## Macaca mulatta CTBS – Di-N-acetylchitobiase

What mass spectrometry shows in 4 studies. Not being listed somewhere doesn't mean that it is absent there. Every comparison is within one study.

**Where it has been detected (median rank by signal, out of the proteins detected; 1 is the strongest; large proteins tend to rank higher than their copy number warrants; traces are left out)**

- seminal plasma | rank 180 of 1600 (1 study)
- cerebrospinal fluid | rank 290 of 750 (1 study)
- thymus | rank 3600 of 6800 (1 study)
- fallopian tube | rank 4100 of 6400 (1 study)

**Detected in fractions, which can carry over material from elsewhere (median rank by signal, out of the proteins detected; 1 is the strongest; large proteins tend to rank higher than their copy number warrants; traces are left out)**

- amniotic fluid, depleted of abundant proteins | rank 160 of 1300 (1 study)